tnnt2c (Slow troponin T) in Danio rerio

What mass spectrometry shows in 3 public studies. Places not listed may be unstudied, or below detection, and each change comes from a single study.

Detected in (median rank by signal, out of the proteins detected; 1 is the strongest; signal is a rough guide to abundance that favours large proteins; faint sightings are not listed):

- ventricle | rank 360 of 5000 (1 study)
- atrium | rank 460 of 5300 (1 study)
- heart | rank 270 of 1200 (1 study)
- larval trunk | rank 660 of 5700 (1 study)